Pcdhgc4 Protocadherin gamma C4, Mus musculus

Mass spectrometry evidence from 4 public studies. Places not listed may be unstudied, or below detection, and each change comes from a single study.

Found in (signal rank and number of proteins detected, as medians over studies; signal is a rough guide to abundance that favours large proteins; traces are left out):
- primary neurons	#2800 of 9200 (1 study)
- NIH-3T3 cells	#3800 of 6800 (1 study)
- hippocampal neurons	#4500 of 8000 (1 study)
- striatum	#5000 of 7800 (1 study)

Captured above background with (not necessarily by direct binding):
- anti-IgLON5 antibody-induced IgLON5 cluster proximity labeling vs control IgG labeling [primary hippocampal neurons from wild-type neonatal mice cultured to DIV12, biotinylated by antibody-guided proximity labeling]: 5.8x (n=4)